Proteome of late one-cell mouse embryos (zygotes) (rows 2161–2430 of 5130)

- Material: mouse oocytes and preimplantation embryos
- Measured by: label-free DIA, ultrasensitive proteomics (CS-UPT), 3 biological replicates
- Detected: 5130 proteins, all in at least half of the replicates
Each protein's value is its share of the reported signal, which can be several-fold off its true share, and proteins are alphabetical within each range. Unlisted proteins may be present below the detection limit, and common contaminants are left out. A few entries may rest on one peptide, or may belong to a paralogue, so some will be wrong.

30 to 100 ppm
gene_name,accession,name
Abcf2,Q99LE6,ATP-binding cassette sub-family F member 2
Acads,Q07417,"Short-chain specific acyl-CoA dehydrogenase, mitochondrial"
Adss1,P28650,Adenylosuccinate synthetase isozyme 1
Agpat1,O35083,1-acyl-sn-glycerol-3-phosphate acyltransferase alpha
Agpat3,Q9D517,1-acyl-sn-glycerol-3-phosphate acyltransferase gamma
Ahctf1,Q8CJF7,Protein ELYS
Akap17b,A2A3V1,A-kinase anchor protein 17B
Aktip,Q64362,AKT-interacting protein
Alpg,P24823,"Alkaline phosphatase, germ cell type"
Amn1,B8JKV0,Protein AMN1 homolog
Ampd2,Q9DBT5,AMP deaminase 2
Ampd3,O08739,AMP deaminase 3
Ap1g1,P22892,AP-1 complex subunit gamma-1
Arfgef1,G3X9K3,Brefeldin A-inhibited guanine nucleotide-exchange protein 1
Arglu1,Q3UL36,Arginine and glutamate-rich protein 1
Arpc1a,Q9R0Q6,Actin-related protein 2/3 complex subunit 1A
Arvcf,P98203,Splicing regulator ARVCF
Ash2l,Q91X20,Set1/Ash2 histone methyltransferase complex subunit ASH2
Atad3a,Q925I1,ATPase family AAA domain-containing protein 3A
Atg3,Q9CPX6,Ubiquitin-like-conjugating enzyme ATG3
Atg7,Q9D906,Ubiquitin-like modifier-activating enzyme ATG7
Atg9a,Q68FE2,Autophagy-related protein 9A
Atp1a4,Q9WV27,Sodium/potassium-transporting ATPase subunit alpha-4
Atp2b4,Q6Q477,Plasma membrane calcium-transporting ATPase 4
Atp5mj,P56379,"ATP synthase F(0) complex subunit j, mitochondrial"
Aurka,P97477,Aurora kinase A
Avl9,Q80U56,Late secretory pathway protein AVL9 homolog
B4galt2,Q9Z2Y2,"Beta-1,4-galactosyltransferase 2"
Babam2,Q8K3W0,BRISC and BRCA1-A complex member 2
Bdh1,Q80XN0,"D-beta-hydroxybutyrate dehydrogenase, mitochondrial"
Bpnt1,Q9Z0S1,"3'(2'),5'-bisphosphate nucleotidase 1"
Cad,B2RQC6,Multifunctional protein CAD
Carmil1,Q6EDY6,F-actin-uncapping protein LRRC16A
Cbr3,Q8K354,Carbonyl reductase [NADPH] 3
Cbx2,P30658,Chromobox protein homolog 2
Ccdc47,Q9D024,PAT complex subunit CCDC47
Ccdc69,Q3TCJ8,Coiled-coil domain-containing protein 69
Ccdc90b,Q8C3X2,"Coiled-coil domain-containing protein 90B, mitochondrial"
Ccnb1,P24860,G2/mitotic-specific cyclin-B1
Cd151,O35566,CD151 antigen
Cdc73,Q8JZM7,Parafibromin
Cdh1,P09803,Cadherin-1
Cenpv,Q9CXS4,Centromere protein V
Cert1,Q9EQG9,Ceramide transfer protein
Ciao1,Q99KN2,Probable cytosolic iron-sulfur protein assembly protein CIAO1
Clasp2,Q8BRT1,CLIP-associating protein 2
Commd2,Q8BXC6,COMM domain-containing protein 2
Cops7b,Q8BV13,COP9 signalosome complex subunit 7b
Coq9,Q8K1Z0,"Ubiquinone biosynthesis protein COQ9, mitochondrial"
Cpap,Q569L8,Centrosomal P4.1-associated protein
Cwc22,Q8C5N3,Pre-mRNA-splicing factor CWC22 homolog
Dazl,Q64368,Deleted in azoospermia-like
Dctn4,Q8CBY8,Dynactin subunit 4
Ddah1,Q9CWS0,"N(G),N(G)-dimethylarginine dimethylaminohydrolase 1"
Ddhd1,Q80YA3,Phospholipase DDHD1
Ddx4,Q61496,ATP-dependent RNA helicase DDX4
Dennd11,Q3UHG7,DENN domain-containing protein 11
Dhrs13,Q5SS80,Dehydrogenase/reductase SDR family member 13
Diablo,Q9JIQ3,Diablo IAP-binding mitochondrial protein
Dip2b,Q3UH60,Disco-interacting protein 2 homolog B
Dkc1,Q9ESX5,H/ACA ribonucleoprotein complex subunit DKC1
Dnpep,Q9Z2W0,Aspartyl aminopeptidase
Dsn1,Q9CYC5,Kinetochore-associated protein DSN1 homolog
Dtl,Q3TLR7,Denticleless protein homolog
Eif3f,Q9DCH4,Eukaryotic translation initiation factor 3 subunit F
Elavl1,P70372,ELAV-like protein 1
Elavl2,Q60899,ELAV-like protein 2
Emc6,Q9CQW0,ER membrane protein complex subunit 6
Entpd5,Q9WUZ9,Ectonucleoside triphosphate diphosphohydrolase 5
Etfdh,Q921G7,"Electron transfer flavoprotein-ubiquinone oxidoreductase, mitochondrial"
Ethe1,Q9DCM0,"Persulfide dioxygenase ETHE1, mitochondrial"
Ezh2,Q61188,Histone-lysine N-methyltransferase EZH2
Far1,Q922J9,Fatty acyl-CoA reductase 1
Fasn,P19096,Fatty acid synthase
Fdft1,P53798,Squalene synthase
Focad,A2AKG8,Focadhesin
Gart,Q64737,Trifunctional purine biosynthetic protein adenosine-3
Gcc2,Q8CHG3,GRIP and coiled-coil domain-containing protein 2
Gch1,Q05915,GTP cyclohydrolase 1
Gclc,P97494,Glutamate--cysteine ligase catalytic subunit
Gdi1,P50396,Rab GDP dissociation inhibitor alpha
Ghitm,Q91VC9,Growth hormone-inducible transmembrane protein
Gins3,Q9CY94,DNA replication complex GINS protein PSF3
Glcci1,Q8K3I9,Glucocorticoid-induced transcript 1 protein
Glce,Q9EPS3,D-glucuronyl C5-epimerase
Gmfb,Q9CQI3,Glia maturation factor beta
Gnb2,P62880,Guanine nucleotide-binding protein G(I)/G(S)/G(T) subunit beta-2
Golt1b,Q9CR60,Vesicle transport protein GOT1B
Gpat2,Q14DK4,"Glycerol-3-phosphate acyltransferase 2, mitochondrial"
Gpatch11,Q3UFS4,G patch domain-containing protein 11
Gpx4,O70325,Phospholipid hydroperoxide glutathione peroxidase GPX4
Gspt1,Q8R050,Eukaryotic peptide chain release factor GTP-binding subunit ERF3A
Gsto1,O09131,Glutathione S-transferase omega-1
Gtpbp1,O08582,GTP-binding protein 1
Guk1,Q64520,Guanylate kinase
Haus5,Q9D786,HAUS augmin-like complex subunit 5
Hcfc1,Q61191,Host cell factor 1
Hdhd2,Q3UGR5,Haloacid dehalogenase-like hydrolase domain-containing protein 2
Helz,Q6DFV5,Probable helicase with zinc finger domain
Hnrnpdl,Q9Z130,Heterogeneous nuclear ribonucleoprotein D-like
Hps6,Q8BLY7,BLOC-2 complex member HPS6
Hsdl2,Q2TPA8,Hydroxysteroid dehydrogenase-like protein 2
Htt,P42859,Huntingtin
Icmt,Q9EQK7,Protein-S-isoprenylcysteine O-methyltransferase
Igsf3,Q6ZQA6,Immunoglobulin superfamily member 3
Inppl1,Q6P549,"Phosphatidylinositol 3,4,5-trisphosphate 5-phosphatase 2"
Isoc1,Q91V64,Isochorismatase domain-containing protein 1
Itpr1,P11881,"Inositol 1,4,5-trisphosphate-gated calcium channel ITPR1"
Kctd5,Q8VC57,BTB/POZ domain-containing protein KCTD5
Kdsr,Q6GV12,3-ketodihydrosphingosine reductase
Khdc4,Q3TCX3,KH homology domain-containing protein 4
Khdrbs1,Q60749,"KH domain-containing, RNA-binding, signal transduction-associated protein 1"
Lamtor5,Q9D1L9,Ragulator complex protein LAMTOR5
Lancl2,Q9JJK2,LanC-like protein 2
Laptm4b,Q91XQ6,Lysosomal-associated transmembrane protein 4B
Lars2,Q8VDC0,"Probable leucine--tRNA ligase, mitochondrial"
Las1l,A2BE28,Ribosomal biogenesis protein LAS1L
Lclat1,Q3UN02,Lysocardiolipin acyltransferase 1
Lig1,P37913,DNA ligase 1
Lig4,Q8BTF7,DNA ligase 4
Llgl2,Q3TJ91,LLGL scribble cell polarity complex component 2
Lmf2,Q8C3X8,Lipase maturation factor 2
Lmnb2,P21619,Lamin-B2
Mavs,Q8VCF0,Mitochondrial antiviral-signaling protein
Mccc2,Q3ULD5,"Methylcrotonoyl-CoA carboxylase beta chain, mitochondrial"
Mcm3ap,Q9WUU9,Germinal-center associated nuclear protein
Med18,Q9CZ82,Mediator of RNA polymerase II transcription subunit 18
Med30,Q9CQI9,Mediator of RNA polymerase II transcription subunit 30
Mesd,Q9ERE7,LRP chaperone MESD
Metap1d,Q9CPW9,"Methionine aminopeptidase 1D, mitochondrial"
Mief1,Q8BGV8,Mitochondrial dynamics protein MID51
Mpc1,P63030,Mitochondrial pyruvate carrier 1
Msh4,Q99MT2,MutS protein homolog 4
Msra,Q9D6Y7,Mitochondrial peptide methionine sulfoxide reductase
Mtatp8,P03930,ATP synthase F(0) complex subunit 8
Mtpn,P62774,Myotrophin
Mug1,P28665,Murinoglobulin-1
Myrip,Q8K3I4,Rab effector MyRIP
Ndc80,Q9D0F1,Kinetochore protein NDC80 homolog
Ndufa6,Q9CQZ5,NADH dehydrogenase [ubiquinone] 1 alpha subcomplex subunit 6
Ndufaf5,A2APY7,"Arginine-hydroxylase NDUFAF5, mitochondrial"
Ndufb9,Q9CQJ8,NADH dehydrogenase [ubiquinone] 1 beta subcomplex subunit 9
Ndufs4,Q9CXZ1,"NADH dehydrogenase [ubiquinone] iron-sulfur protein 4, mitochondrial"
Ndufs7,Q9DC70,"NADH dehydrogenase [ubiquinone] iron-sulfur protein 7, mitochondrial"
Nf2,P46662,Merlin
Nherf1,P70441,Na(+)/H(+) exchange regulatory cofactor NHE-RF1
Nin,Q61043,Ninein
Nptn,P97300,Neuroplastin
Nub1,P54729,NEDD8 ultimate buster 1
Numb,Q9QZS3,Protein numb homolog
Nup62,Q63850,Nuclear pore glycoprotein p62
Opa3,Q505D7,Optic atrophy 3 protein homolog
Ostf1,Q62422,Osteoclast-stimulating factor 1
Otulin,Q3UCV8,Ubiquitin thioesterase otulin
P01864,P01864,Ig gamma-2A chain C region secreted form
Pan3,Q640Q5,PAN2-PAN3 deadenylation complex subunit Pan3
Pcbd2,Q9CZL5,Pterin-4-alpha-carbinolamine dehydratase 2
Pcyox1,Q9CQF9,Prenylcysteine oxidase 1
Pdap1,Q3UHX2,28 kDa heat- and acid-stable phosphoprotein
Pdha2,P35487,"Pyruvate dehydrogenase E1 component subunit alpha, testis-specific form, mitochondrial"
Pdp1,Q3UV70,"[Pyruvate dehydrogenase [acetyl-transferring]]-phosphatase 1, mitochondrial"
Pfkp,Q9WUA3,"ATP-dependent 6-phosphofructokinase, platelet type"
Pgm3,Q9CYR6,Phosphoacetylglucosamine mutase
Phactr4,Q501J7,Phosphatase and actin regulator 4
Phc2,Q9QWH1,Polyhomeotic-like protein 2
Phf1,Q9Z1B8,PHD finger protein 1
Pla2g15,Q8VEB4,Lysosomal phospholipase A and acyltransferase
Plch1,Q4KWH5,"1-phosphatidylinositol 4,5-bisphosphate phosphodiesterase eta-1"
Pmpca,Q9DC61,Mitochondrial-processing peptidase subunit alpha
Poldip2,Q91VA6,Polymerase delta-interacting protein 2
Pole3,Q9JKP7,DNA polymerase epsilon subunit 3
Ppa2,Q91VM9,"Inorganic pyrophosphatase 2, mitochondrial"
Ppp1cc,P63087,Serine/threonine-protein phosphatase PP1-gamma catalytic subunit
Prdm16,A2A935,Histone-lysine N-methyltransferase PRDM16
Prmt5,Q8CIG8,Protein arginine N-methyltransferase 5
Psip1,Q99JF8,PC4 and SFRS1-interacting protein
Ptgr2,Q8VDQ1,Prostaglandin reductase 2
Ptpn1,P35821,Tyrosine-protein phosphatase non-receptor type 1
Ptrh2,Q8R2Y8,"Peptidyl-tRNA hydrolase 2, mitochondrial"
Pygl,Q9ET01,"Glycogen phosphorylase, liver form"
Q9CWU4,Q9CWU4,UPF0690 protein C1orf52 homolog
Q9D937,Q9D937,Uncharacterized protein C11orf98 homolog
Rab8b,P61028,Ras-related protein Rab-8B
Rap1gds1,E9Q912,Rap1 GTPase-GDP dissociation stimulator 1
Rbm26,Q6NZN0,RNA-binding protein 26
Reep6,Q9JM62,Receptor expression-enhancing protein 6
Rer1,Q9CQU3,Protein RER1
Rexo2,Q9D8S4,"Oligoribonuclease, mitochondrial"
Rfk,Q8CFV9,Riboflavin kinase
Rheb,Q921J2,GTP-binding protein Rheb
Rnf122,Q8BP31,RING finger protein 122
Rnh1,Q91VI7,Ribonuclease inhibitor
Rnmt,Q9D0L8,mRNA cap guanine-N(7) methyltransferase
Rock2,P70336,Rho-associated protein kinase 2
Rps24,P62849,Small ribosomal subunit protein eS24
Scaf8,Q6DID3,SR-related and CTD-associated factor 8
Scamp2,Q9ERN0,Secretory carrier-associated membrane protein 2
Sccpdh,Q8R127,Saccharopine dehydrogenase-like oxidoreductase
Scyl1,Q9EQC5,N-terminal kinase-like protein
Scyl3,Q9DBQ7,Protein-associating with the carboxyl-terminal domain of ezrin
Sdf2l1,Q9ESP1,Stromal cell-derived factor 2-like protein 1
Selenof,Q9ERR7,Selenoprotein F
Set,Q9EQU5,Protein SET
Sf3b1,Q99NB9,Splicing factor 3B subunit 1
Slain2,Q8CI08,SLAIN motif-containing protein 2
Slc15a4,Q91W98,Solute carrier family 15 member 4
Slc35f6,Q8VE96,Solute carrier family 35 member F6
Smap1,Q91VZ6,Stromal membrane-associated protein 1
Smap2,Q7TN29,Stromal membrane-associated protein 2
Smarcc1,P97496,SWI/SNF complex subunit SMARCC1
Smchd1,Q6P5D8,Structural maintenance of chromosomes flexible hinge domain-containing protein 1
Snrpa,Q62189,U1 small nuclear ribonucleoprotein A
Snrpa1,P57784,U2 small nuclear ribonucleoprotein A'
Snx15,Q91WE1,Sorting nexin-15
Sorbs2,Q3UTJ2,Sorbin and SH3 domain-containing protein 2
Spcs3,Q6ZWQ7,Signal peptidase complex subunit 3
Spg7,Q3ULF4,Mitochondrial inner membrane m-AAA protease component paraplegin
Spr,Q64105,Sepiapterin reductase
Srpk2,O54781,SRSF protein kinase 2
Ssr1,Q9CY50,Translocon-associated protein subunit alpha
Ssu72,Q9CY97,RNA polymerase II subunit A C-terminal domain phosphatase SSU72
Stx2,Q00262,Syntaxin-2
Suco,Q8C341,SUN domain-containing ossification factor
Supt5h,O55201,Transcription elongation factor SPT5
Suz12,Q80U70,Polycomb protein Suz12
Syf2,Q9D198,Pre-mRNA-splicing factor SYF2
Sympk,Q80X82,Symplekin
Syvn1,Q9DBY1,E3 ubiquitin-protein ligase synoviolin
Szrd1,Q6NXN1,SUZ RNA-binding domain-containing
Tarbp2,P97473,RISC-loading complex subunit TARBP2
Tcl1b5,P56845,Protein TCL1B5
Tdp2,Q9JJX7,Tyrosyl-DNA phosphodiesterase 2
Tiam1,Q60610,Rho guanine nucleotide exchange factor TIAM1
Timm10,P62073,Mitochondrial import inner membrane translocase subunit Tim10
Tmem168,Q91VX9,Transmembrane protein 168
Tmem169,Q8BG50,Transmembrane protein 169
Tmem230,Q8CIB6,Transmembrane protein 230
Tnpo2,Q99LG2,Transportin-2
Tprg1l,Q9DBS2,Tumor protein p63-regulated gene 1-like protein
Tpx2,A2APB8,Targeting protein for Xklp2
Tra2b,P62996,Transformer-2 protein homolog beta
Trappc2l,Q9JME7,Trafficking protein particle complex subunit 2-like protein
Trim75,Q3UWZ0,Tripartite motif-containing protein 75
Trip13,Q3UA06,Pachytene checkpoint protein 2 homolog
Trmt1,Q3TX08,tRNA (guanine(26)-N(2))-dimethyltransferase
Ttc33,Q9D6K7,Tetratricopeptide repeat protein 33
Ttyh3,Q6P5F7,Protein tweety homolog 3
Txlna,Q6PAM1,Alpha-taxilin
Uap1l1,Q3TW96,UDP-N-acetylhexosamine pyrophosphorylase-like protein 1
Ube2l3,P68037,Ubiquitin-conjugating enzyme E2 L3
Ubxn7,Q6P5G6,UBX domain-containing protein 7
Unc119b,Q8C4B4,Protein unc-119 homolog B
Usp2,O88623,Ubiquitin carboxyl-terminal hydrolase 2
Usp30,Q3UN04,Ubiquitin carboxyl-terminal hydrolase 30
Usp46,P62069,Ubiquitin carboxyl-terminal hydrolase 46
Usp47,Q8BY87,Ubiquitin carboxyl-terminal hydrolase 47
Vps51,Q3UVL4,Vacuolar protein sorting-associated protein 51 homolog
Vps52,Q8C754,Vacuolar protein sorting-associated protein 52 homolog
Wapl,Q65Z40,Wings apart-like protein homolog
Washc2,Q6PGL7,WASH complex subunit 2
Wdhd1,P59328,WD repeat and HMG-box DNA-binding protein 1
Wfs1,P56695,Wolframin
Wrnip1,Q91XU0,ATPase WRNIP1
Xrcc6,P23475,X-ray repair cross-complementing protein 6
Zfand2b,Q91X58,AN1-type zinc finger protein 2B
Zfyve16,Q80U44,Zinc finger FYVE domain-containing protein 16
Zfyve21,Q8VCM3,Zinc finger FYVE domain-containing protein 21
Znf451,Q8C0P7,E3 SUMO-protein ligase ZNF451
Znf638,Q61464,Zinc finger protein 638
Znrd2,P56873,Protein ZNRD2